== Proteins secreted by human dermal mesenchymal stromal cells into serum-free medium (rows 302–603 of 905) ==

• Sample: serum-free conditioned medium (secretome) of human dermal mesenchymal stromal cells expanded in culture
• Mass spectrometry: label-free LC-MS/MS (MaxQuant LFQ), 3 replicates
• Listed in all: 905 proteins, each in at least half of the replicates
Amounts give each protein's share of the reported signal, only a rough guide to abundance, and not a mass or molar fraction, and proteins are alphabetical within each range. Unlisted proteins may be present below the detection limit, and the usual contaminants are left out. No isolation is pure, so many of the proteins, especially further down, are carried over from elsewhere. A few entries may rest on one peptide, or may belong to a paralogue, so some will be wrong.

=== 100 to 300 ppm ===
• ABI3BP Target of Nesh-SH3 — annotated in: secreted
• ACO2 Aconitate hydratase, mitochondrial — annotated in: mitochondrion
• ACOT7 Cytosolic acyl coenzyme A thioester hydrolase — annotated in: cytoplasm and cytosol
• AK2 Adenylate kinase 2, mitochondrial — annotated in: mitochondrion
• AMPD2 AMP deaminase 2
• ANGPTL2 Angiopoietin-related protein 2 — annotated in: secreted
• ANXA1 Annexin A1 — annotated in: nucleus and cytoplasm
• AP2A1 AP-2 complex subunit alpha-1 — annotated in: cell membrane and membrane
• APEX1 DNA repair nuclease/redox regulator APEX1 — annotated in: nucleus and nucleolus
• API5 Apoptosis inhibitor 5 — annotated in: nucleus and cytoplasm
• APLP2 Amyloid beta precursor like protein 2 — annotated in: cell membrane and nucleus
• ARHGAP1 Rho GTPase-activating protein 1 — annotated in: cytoplasm
• ARPC4 Actin-related protein 2/3 complex subunit 4 — annotated in: cytoplasm and cytoskeleton
• ASAH1 Acid ceramidase — annotated in: lysosome and secreted
• ATIC Bifunctional purine biosynthesis protein ATIC — annotated in: cytoplasm and cytosol
• ATP6V1A V-type proton ATPase catalytic subunit A — annotated in: cytoplasm and cytosol
• B2M Beta-2-microglobulin — annotated in: secreted and cell surface
• B4GALT1 Beta-1,4-galactosyltransferase 1 — annotated in: Golgi and cell membrane
• BLMH Bleomycin hydrolase — annotated in: cytoplasm and cytoplasmic granule
• BMP1 Bone morphogenetic protein 1 — annotated in: Golgi and secreted
• CACYBP Calcyclin-binding protein — annotated in: nucleus and cytoplasm
• CAPRIN1 Caprin-1 — annotated in: cytoplasm and cytoplasmic ribonucleoprotein granule
• CAPZA1 F-actin-capping protein subunit alpha-1 — annotated in: cytoplasm and cytoskeleton
• CAPZA2 F-actin-capping protein subunit alpha-2
• CARS1 Cysteine--tRNA ligase, cytoplasmic — annotated in: cytoplasm
• CCT5 T-complex protein 1 subunit epsilon — annotated in: cytoplasm and cytoskeleton
• CFL1 Cofilin-1 — annotated in: nucleus and cytoplasm
• CHID1 Chitinase domain-containing protein 1 — annotated in: secreted and lysosome
• CHORDC1 Cysteine and histidine-rich domain-containing protein 1
• CLIC1 Chloride intracellular channel protein 1 — annotated in: nucleus and cytoplasm
• CLN5 Bis(monoacylglycero)phosphate synthase CLN5 — annotated in: lysosome and membrane
• COL16A1 Collagen alpha-1(XVI) chain — annotated in: secreted and extracellular space
• COL7A1 Collagen alpha-1(VII) chain — annotated in: secreted and extracellular space
• COL8A1 Collagen alpha-1(VIII) chain — annotated in: secreted and extracellular space
• COPB2 Coatomer subunit beta' — annotated in: cytoplasm and cytosol
• COPG1 Coatomer subunit gamma-1 — annotated in: cytoplasm and Golgi
• CPXM2 Inactive carboxypeptidase-like protein X2 — annotated in: secreted
• CS Citrate synthase, mitochondrial — annotated in: mitochondrion
• CSE1L Exportin-2 — annotated in: cytoplasm and nucleus
• CSF1 Macrophage colony-stimulating factor 1 — annotated in: cell membrane and secreted
• CTHRC1 Collagen triple helix repeat-containing protein 1 — annotated in: secreted and extracellular space
• CTSC Dipeptidyl peptidase 1 — annotated in: lysosome
• CTSF Cathepsin F — annotated in: lysosome
• CTSS Cathepsin S — annotated in: lysosome and secreted
• CUL1 Cullin-1
• CYCS Cytochrome c — annotated in: mitochondrion
• DHX9 ATP-dependent RNA helicase A — annotated in: nucleus and nucleoplasm
• DPP7 Dipeptidyl peptidase 2 — annotated in: lysosome and cytoplasmic vesicle
• DPT Dermatopontin — annotated in: secreted and extracellular space
• EFEMP2 EGF-containing fibulin-like extracellular matrix protein 2 — annotated in: secreted and extracellular space
• EHD1 EH domain-containing protein 1 — annotated in: recycling endosome membrane and early endosome membrane
• EIF2S3/EIF2S3B Eukaryotic translation initiation factor 2 subunit 3 — annotated in: cytoplasm and cytosol
• EIF3A Eukaryotic translation initiation factor 3 subunit A — annotated in: cytoplasm
• EIF3C/EIF3CL Eukaryotic translation initiation factor 3 subunit C — annotated in: cytoplasm
• EIF3F Eukaryotic translation initiation factor 3 subunit F — annotated in: cytoplasm
• EIF3L Eukaryotic translation initiation factor 3 subunit L — annotated in: cytoplasm
• EIF5A Eukaryotic translation initiation factor 5A-1 — annotated in: cytoplasm and nucleus
• EMILIN2 EMILIN-2 — annotated in: secreted and extracellular space
• ENO2 Gamma-enolase — annotated in: cytoplasm and cell membrane
• ERAP1 Endoplasmic reticulum aminopeptidase 1 — annotated in: endoplasmic reticulum
• EXT1 Exostosin-1 — annotated in: Golgi and endoplasmic reticulum
• EXT2 Exostosin-2 — annotated in: Golgi and endoplasmic reticulum
• EZR Ezrin — annotated in: apical cell membrane and cell projection
• FAM20C Extracellular serine/threonine protein kinase FAM20C — annotated in: Golgi and secreted
• FH Fumarate hydratase, mitochondrial — annotated in: mitochondrion and cytoplasm
• FKBP10 Peptidyl-prolyl cis-trans isomerase FKBP10 — annotated in: endoplasmic reticulum
• FLNB Filamin-B — annotated in: cytoplasm and cell cortex
• FNDC1 Fibronectin type III domain-containing protein 1 — annotated in: secreted
• FST Follistatin — annotated in: secreted and nucleus
• FTH1 Ferritin heavy chain — annotated in: cytoplasm and lysosome
• FUS/TAF15 RNA-binding protein FUS — annotated in: nucleus
• G6PD Glucose-6-phosphate 1-dehydrogenase — annotated in: cytoplasm and cytosol
• GBA1 Lysosomal acid glucosylceramidase — annotated in: lysosome
• GBE1 1,4-alpha-glucan-branching enzyme
• GDI1 Rab GDP dissociation inhibitor alpha — annotated in: cytoplasm and Golgi
• GLO1 Lactoylglutathione lyase
• GPNMB Transmembrane glycoprotein NMB — annotated in: cell membrane and melanosome membrane
• GSTP1 Glutathione S-transferase P — annotated in: cytoplasm and mitochondrion
• H2AC14/H2AC12/H2AJ/… Histone H2A type 1-J — annotated in: nucleus and chromosome
• H2BC13/H2BC14/H2BC15/… Histone H2B type 1-L — annotated in: nucleus and chromosome
• H3C15 Histone H3.2 — annotated in: nucleus and chromosome
• H4C1 Histone H4 — annotated in: nucleus and chromosome
• HK1 Hexokinase-1 — annotated in: mitochondrion and cytoplasm
• HLA-C HLA class I histocompatibility antigen, C alpha chain — annotated in: cell membrane and endoplasmic reticulum
• HSPA1B/HSPA1A Heat shock 70 kDa protein 1B — annotated in: cytoplasm and cytoskeleton
• HSPG2 Basement membrane-specific heparan sulfate proteoglycan core protein — annotated in: secreted and extracellular space
• IDE Insulin-degrading enzyme — annotated in: cytoplasm and cytosol
• IL6 Interleukin-6 — annotated in: secreted
• ILF2 Interleukin enhancer-binding factor 2 — annotated in: nucleus and nucleolus
• ILF3 Interleukin enhancer-binding factor 3 — annotated in: nucleus and nucleolus
• IMPDH2 Inosine-5'-monophosphate dehydrogenase 2 — annotated in: cytoplasm and nucleus
• IPO7 Importin-7 — annotated in: cytoplasm and nucleus
• ISYNA1 Inositol-3-phosphate synthase 1 — annotated in: cytoplasm
• KARS1 Lysine--tRNA ligase — annotated in: cytoplasm and cytosol
• KHSRP Far upstream element-binding protein 2 — annotated in: nucleus and cytoplasm
• LAMP1 Lysosome-associated membrane glycoprotein 1 — annotated in: lysosome and endosome membrane
• LAP3 Cytosol aminopeptidase — annotated in: cytoplasm
• LGALS1 Galectin-1 — annotated in: secreted and extracellular space
• LIPA Lysosomal acid lipase/cholesteryl ester hydrolase — annotated in: lysosome
• LOXL1 Lysyl oxidase homolog 1 — annotated in: secreted and extracellular space
• LRP1 Prolow-density lipoprotein receptor-related protein 1 — annotated in: cell membrane and membrane
• MAN2B1 Lysosomal alpha-mannosidase — annotated in: lysosome
• MANBA Beta-mannosidase — annotated in: lysosome
• MAPK1 Mitogen-activated protein kinase 1 — annotated in: cytoplasm and cytoskeleton
• MME Neprilysin — annotated in: cell membrane
• MXRA5 Matrix-remodeling-associated protein 5 — annotated in: secreted
• NAGLU Alpha-N-acetylglucosaminidase — annotated in: lysosome
• NEU1 Sialidase-1 — annotated in: lysosome and cell membrane
• NIBAN2 Protein Niban 2 — annotated in: cytoplasm and cytosol
• NID2 Nidogen-2 — annotated in: secreted and extracellular space
• NPEPPS Puromycin-sensitive aminopeptidase — annotated in: cytoplasm and cytosol
• OLA1 Obg-like ATPase 1 — annotated in: cytoplasm and nucleus
• OLFML1 Olfactomedin-like protein 1 — annotated in: secreted
• OTUB1 Ubiquitin thioesterase OTUB1 — annotated in: cytoplasm
• P3H1 Prolyl 3-hydroxylase 1 — annotated in: endoplasmic reticulum and secreted
• PAFAH1B1 Platelet-activating factor acetylhydrolase IB subunit beta — annotated in: cytoplasm and cytoskeleton
• PDCD6IP Programmed cell death 6-interacting protein — annotated in: cytoplasm and cytosol
• PEPD Xaa-Pro dipeptidase
• PFN1 Profilin-1 — annotated in: cytoplasm and cytoskeleton
• PGM1 Phosphoglucomutase-1 — annotated in: cytoplasm
• PI16 Peptidase inhibitor 16 — annotated in: secreted
• PITPNA Phosphatidylinositol transfer protein alpha isoform — annotated in: cytoplasm and nucleus
• PLOD2 Procollagen-lysine,2-oxoglutarate 5-dioxygenase 2 — annotated in: rough endoplasmic reticulum membrane
• PODN Podocan — annotated in: secreted and extracellular space
• PPP2R1A Serine/threonine-protein phosphatase 2A 65 kDa regulatory subunit A alpha isoform — annotated in: cytoplasm and nucleus
• PRMT1 Protein arginine N-methyltransferase 1 — annotated in: nucleus and nucleoplasm
• PROCR Endothelial protein C receptor — annotated in: membrane
• PROS1 Vitamin K-dependent protein S — annotated in: secreted
• PSG5 Pregnancy-specific beta-1-glycoprotein 5 — annotated in: secreted
• PSMA2 Proteasome subunit alpha type-2 — annotated in: cytoplasm and nucleus
• PSMA3 Proteasome subunit alpha type-3 — annotated in: cytoplasm and nucleus
• PSMA5 Proteasome subunit alpha type-5 — annotated in: cytoplasm and nucleus
• PSMB4 Proteasome subunit beta type-4 — annotated in: cytoplasm and nucleus
• PSMD2 26S proteasome non-ATPase regulatory subunit 2
• PSME2 Proteasome activator complex subunit 2
• PTK7 Inactive tyrosine-protein kinase 7 — annotated in: membrane and cell junction
• PYGB Glycogen phosphorylase, brain form
• QPCT Glutaminyl-peptide cyclotransferase — annotated in: secreted
• RACK1 Small ribosomal subunit protein RACK1 — annotated in: cell membrane and cytoplasm
• RCC2 Protein RCC2 — annotated in: nucleus and nucleolus
• RDX Radixin — annotated in: cell membrane and cytoplasm
• RNPEP Aminopeptidase B — annotated in: secreted
• RPL10A Large ribosomal subunit protein uL1 — annotated in: cytoplasm
• RPL12 Large ribosomal subunit protein uL11 — annotated in: cytoplasm
• RPS3 Small ribosomal subunit protein uS3 — annotated in: cytoplasm and nucleus
• RTN4 Reticulon-4 — annotated in: endoplasmic reticulum and cell membrane
• SCPEP1 Retinoid-inducible serine carboxypeptidase — annotated in: secreted
• SEC23A Protein transport protein Sec23A — annotated in: cytoplasmic vesicle and copii-coated vesicle membrane
• SEMA7A Semaphorin-7A — annotated in: cell membrane
• SEPTIN11 Septin-11 — annotated in: cytoplasm and cytoskeleton
• SEPTIN7 Septin-7 — annotated in: cytoplasm and chromosome
• SERPINB6 Serpin B6 — annotated in: cytoplasm
• SERPINB7 Serpin B7 — annotated in: cytoplasm
• SF3A1 Splicing factor 3A subunit 1 — annotated in: nucleus
• SHMT2 Serine hydroxymethyltransferase, mitochondrial — annotated in: mitochondrion and cytoplasm
• SND1 Staphylococcal nuclease domain-containing protein 1 — annotated in: cytoplasm and nucleus
• SNX2 Sorting nexin-2 — annotated in: early endosome membrane and cell projection
• SOD3 Extracellular superoxide dismutase [Cu-Zn] — annotated in: secreted and extracellular space
• SRPX2 Sushi repeat-containing protein SRPX2 — annotated in: secreted and cytoplasm
• STC1 Stanniocalcin-1 — annotated in: secreted
• STIP1 Stress-induced-phosphoprotein 1 — annotated in: cytoplasm and nucleus
• STRAP Serine-threonine kinase receptor-associated protein — annotated in: cytoplasm and nucleus
• TAGLN2 Transgelin-2
• TARS1 Threonine--tRNA ligase 1, cytoplasmic — annotated in: cytoplasm
• TFRC Transferrin receptor protein 1 — annotated in: cell membrane and melanosome
• THY1 Thy-1 membrane glycoprotein — annotated in: cell membrane
• TNPO1 Transportin-1 — annotated in: cytoplasm and nucleus
• TPM4 Tropomyosin alpha-4 chain — annotated in: cytoplasm and cytoskeleton
• TWF2 Twinfilin-2 — annotated in: cytoplasm and cytoskeleton
• TXNL1 Thioredoxin-like protein 1 — annotated in: cytoplasm and nucleus
• UBA2 SUMO-activating enzyme subunit 2 — annotated in: cytoplasm and nucleus
• UBE2L3/UBE2L5 Ubiquitin-conjugating enzyme E2 L3 — annotated in: nucleus and cytoplasm
• UGGT1 UDP-glucose:glycoprotein glucosyltransferase 1 — annotated in: endoplasmic reticulum
• USP14 Ubiquitin carboxyl-terminal hydrolase 14 — annotated in: cytoplasm and cell membrane
• USP5 Ubiquitin carboxyl-terminal hydrolase 5 — annotated in: cytoplasm and stress granule
• VPS26A Vacuolar protein sorting-associated protein 26A — annotated in: cytoplasm and endosome membrane
• WARS1 Tryptophan--tRNA ligase, cytoplasmic — annotated in: cytoplasm
• YARS1 Tyrosine--tRNA ligase, cytoplasmic — annotated in: cytoplasm and nucleus

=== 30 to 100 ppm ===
• AARS1 Alanine--tRNA ligase, cytoplasmic — annotated in: cytoplasm and nucleus
• ADAM10 Disintegrin and metalloproteinase domain-containing protein 10 — annotated in: cell membrane and Golgi
• ADH5 Alcohol dehydrogenase class-3 — annotated in: cytoplasm
• ADSL Adenylosuccinate lyase
• AKR1C1/AKR1C3 Aldo-keto reductase family 1 member C1 — annotated in: cytoplasm and cytosol
• AP2M1 AP-2 complex subunit mu — annotated in: cell membrane and membrane
• APEH Acylamino-acid-releasing enzyme — annotated in: cytoplasm
• ARCN1 Coatomer subunit delta — annotated in: cytoplasm and Golgi
• ARSA Arylsulfatase A — annotated in: endoplasmic reticulum and lysosome
• ASNS Asparagine synthetase [glutamine-hydrolyzing]
• AXL Tyrosine-protein kinase receptor UFO — annotated in: cell membrane
• B4GAT1 Beta-1,4-glucuronyltransferase 1 — annotated in: Golgi
• BTD Biotinidase — annotated in: secreted and extracellular space
• BZW2 eIF5-mimic protein 1 — annotated in: cytoplasm
• C1QTNF1 Complement C1q tumor necrosis factor-related protein 1 — annotated in: secreted
• CAVIN1 Caveolae-associated protein 1 — annotated in: membrane and caveola
• CBR1 Carbonyl reductase [NADPH] 1 — annotated in: cytoplasm
• CD63 CD63 antigen — annotated in: cell membrane and lysosome
• CLIC4 Chloride intracellular channel protein 4 — annotated in: cytoplasm and cytoskeleton
• COL14A1 Collagen alpha-1(XIV) chain — annotated in: secreted and extracellular space
• COL18A1 Collagen alpha-1(XVIII) chain — annotated in: secreted and extracellular space
• COPS2 COP9 signalosome complex subunit 2 — annotated in: cytoplasm and nucleus
• COPS4 COP9 signalosome complex subunit 4 — annotated in: cytoplasm and nucleus
• DAG1 Dystroglycan 1 — annotated in: secreted and extracellular space
• DDX5 Probable ATP-dependent RNA helicase DDX5 — annotated in: nucleus and nucleolus
• DNAJC3 DnaJ homolog subfamily C member 3 — annotated in: endoplasmic reticulum
• DNM2 Dynamin-2 — annotated in: cytoplasm and cytoskeleton
• EIF3E Eukaryotic translation initiation factor 3 subunit E — annotated in: cytoplasm and nucleus
• EIF3M Eukaryotic translation initiation factor 3 subunit M — annotated in: cytoplasm
• ENG Endoglin — annotated in: cell membrane
• EPRS1 Bifunctional glutamate/proline--tRNA ligase — annotated in: cytoplasm and cytosol
• ERO1A ERO1-like protein alpha — annotated in: endoplasmic reticulum and Golgi
• ERP29 Endoplasmic reticulum resident protein 29 — annotated in: endoplasmic reticulum and melanosome
• ERP44 Endoplasmic reticulum resident protein 44 — annotated in: endoplasmic reticulum
• FUCA1 Tissue alpha-L-fucosidase — annotated in: lysosome
• FUCA2 Plasma alpha-L-fucosidase — annotated in: secreted
• GALNS N-acetylgalactosamine-6-sulfatase — annotated in: lysosome
• GALNT2 Polypeptide N-acetylgalactosaminyltransferase 2 — annotated in: Golgi and secreted
• GALNT5 Polypeptide N-acetylgalactosaminyltransferase 5 — annotated in: Golgi
• GART Trifunctional purine biosynthetic protein adenosine-3
• GBP1/GBP2 Guanylate-binding protein 1 — annotated in: cytoplasmic vesicle membrane and Golgi
• GLB1 Beta-galactosidase — annotated in: lysosome and cytoplasm
• GLOD4 Glyoxalase domain-containing protein 4 — annotated in: mitochondrion
• GLRX3 Glutaredoxin-3 — annotated in: cytoplasm and cytosol
• GLUD1/GLUD2 Glutamate dehydrogenase 1, mitochondrial — annotated in: mitochondrion and endoplasmic reticulum
• GNPTG N-acetylglucosamine-1-phosphotransferase subunit gamma — annotated in: secreted and Golgi
• GPC1 Glypican-1 — annotated in: cell membrane and endosome
• GRB2 Growth factor receptor-bound protein 2 — annotated in: nucleus and cytoplasm
• GSR Glutathione reductase, mitochondrial — annotated in: mitochondrion and cytoplasm
• HNRNPF Heterogeneous nuclear ribonucleoprotein F — annotated in: nucleus and nucleoplasm
• HPRT1 Hypoxanthine-guanine phosphoribosyltransferase — annotated in: cytoplasm
• HSPA9 Stress-70 protein, mitochondrial — annotated in: mitochondrion and nucleus
• IGFBP2 Insulin-like growth factor-binding protein 2 — annotated in: secreted
• IMPA1 Inositol monophosphatase 1 — annotated in: cytoplasm
• IPO9 Importin-9 — annotated in: cytoplasm and nucleus
• ITGB1 Integrin beta-1 — annotated in: cell membrane and cell projection
• ITGBL1 Integrin beta-like protein 1 — annotated in: secreted
• LRRC15 Leucine-rich repeat-containing protein 15 — annotated in: cell membrane
• MAN2A1 Alpha-mannosidase 2 — annotated in: Golgi
• MAN2B2 Epididymis-specific alpha-mannosidase — annotated in: secreted
• MINPP1 Multiple inositol polyphosphate phosphatase 1 — annotated in: endoplasmic reticulum and secreted
• MOXD1 DBH-like monooxygenase protein 1 — annotated in: endoplasmic reticulum
• MRC2 C-type mannose receptor 2 — annotated in: membrane
• MXRA8 Matrix remodeling-associated protein 8 — annotated in: cell membrane and cell junction
• NASP Nuclear autoantigenic sperm protein — annotated in: cytoplasm and nucleus
• NSFL1C NSFL1 cofactor p47 — annotated in: nucleus and Golgi
• NT5E 5'-nucleotidase — annotated in: cell membrane
• NUDT21 Cleavage and polyadenylation specificity factor subunit 5 — annotated in: nucleus and cytoplasm
• OAF Out at first protein homolog
• P4HA1 Prolyl 4-hydroxylase subunit alpha-1 — annotated in: endoplasmic reticulum
• PAICS Bifunctional phosphoribosylaminoimidazole carboxylase/phosphoribosylaminoimidazole succinocarboxamide synthetase
• PCBP1/PCBP3 Poly(rC)-binding protein 1 — annotated in: nucleus and cytoplasm
• PCDH7 Protocadherin-7 — annotated in: cell membrane
• PCSK9 Proprotein convertase subtilisin/kexin type 9 — annotated in: cytoplasm and secreted
• PDGFRA Platelet-derived growth factor receptor alpha — annotated in: cell membrane and cell projection
• PDGFRB Platelet-derived growth factor receptor beta — annotated in: cell membrane and cytoplasmic vesicle
• PICALM Phosphatidylinositol-binding clathrin assembly protein — annotated in: cell membrane and membrane
• PITPNB Phosphatidylinositol transfer protein beta isoform — annotated in: Golgi and endoplasmic reticulum
• PLA2G15 Lysosomal phospholipase A and acyltransferase — annotated in: lysosome and secreted
• PPA1 Inorganic pyrophosphatase — annotated in: cytoplasm
• PPP3CA/PPP3CB Protein phosphatase 3 catalytic subunit alpha — annotated in: cytoplasm and cell membrane
• PRCP Lysosomal Pro-X carboxypeptidase — annotated in: lysosome
• PRKACA/PRKACB cAMP-dependent protein kinase catalytic subunit alpha — annotated in: cytoplasm and cell membrane
• PRPF19 Pre-mRNA-processing factor 19 — annotated in: nucleus and nucleoplasm
• PRPS1/PRPS2/PRPS1L1 Ribose-phosphate pyrophosphokinase 1
• PSMB2 Proteasome subunit beta type-2 — annotated in: cytoplasm and nucleus
• PSMB3 Proteasome subunit beta type-3 — annotated in: cytoplasm and nucleus
• PSMB7 Proteasome subunit beta type-7 — annotated in: cytoplasm and nucleus
• PSMD11 26S proteasome non-ATPase regulatory subunit 11 — annotated in: nucleus and cytoplasm
• PSMD6 26S proteasome non-ATPase regulatory subunit 6
• PSMD7 26S proteasome non-ATPase regulatory subunit 7
• PUF60 Poly(U)-binding-splicing factor PUF60 — annotated in: nucleus
• QARS1 Glutamine--tRNA ligase — annotated in: cytoplasm and cytosol
• RANGAP1 Ran GTPase-activating protein 1 — annotated in: cytoplasm and nucleus
• RBMX/RBMXL1 RNA-binding motif protein, X chromosome — annotated in: nucleus
• RRBP1 Ribosome-binding protein 1 — annotated in: endoplasmic reticulum
• RSU1 Ras suppressor protein 1
• RUVBL1 RuvB-like 1 — annotated in: nucleus and nucleoplasm
• RUVBL2 RuvB-like 2 — annotated in: nucleus and nucleoplasm
• SERBP1 SERPINE1 mRNA-binding protein 1 — annotated in: cytoplasm and nucleus
• SFRP2 Secreted frizzled-related protein 2 — annotated in: secreted
• SGSH N-sulphoglucosamine sulphohydrolase — annotated in: lysosome
• SMPD1 Sphingomyelin phosphodiesterase — annotated in: lysosome and lipid droplet
• SNRPD3 Small nuclear ribonucleoprotein Sm D3 — annotated in: cytoplasm and cytosol
• SRM Spermidine synthase
• SRSF1 Serine/arginine-rich splicing factor 1 — annotated in: cytoplasm and nucleus
• SVEP1 Sushi, von Willebrand factor type A, EGF and pentraxin domain-containing protein 1 — annotated in: secreted and nucleus
• TAGLN Transgelin — annotated in: cytoplasm
• TCEA1 Transcription elongation factor A protein 1 — annotated in: nucleus
• THBS3 Thrombospondin-3
• THBS4 Thrombospondin-4 — annotated in: endoplasmic reticulum and sarcoplasmic reticulum
• TUBB4B Tubulin beta-4B chain — annotated in: cytoplasm and cytoskeleton
• TWF1 Twinfilin-1 — annotated in: cytoplasm and cytoskeleton
• U2AF2 Splicing factor U2AF 65 kDa subunit — annotated in: nucleus
• UBE2N Ubiquitin-conjugating enzyme E2 N — annotated in: nucleus and cytoplasm
• UCHL1 Ubiquitin carboxyl-terminal hydrolase isozyme L1 — annotated in: cytoplasm and endoplasmic reticulum
• USO1 General vesicular transport factor p115 — annotated in: cytoplasm and cytosol
• VARS1 Valine--tRNA ligase
• VCAN Versican core protein — annotated in: secreted and extracellular space
• XPNPEP1 Xaa-Pro aminopeptidase 1 — annotated in: cytoplasm and cytosol
• XRCC6 X-ray repair cross-complementing protein 6 — annotated in: nucleus and chromosome
• YBX1/YBX2/YBX3 Y-box-binding protein 1 — annotated in: cytoplasm and nucleus
• YWHAH 14-3-3 protein eta
• YWHAQ 14-3-3 protein theta — annotated in: cytoplasm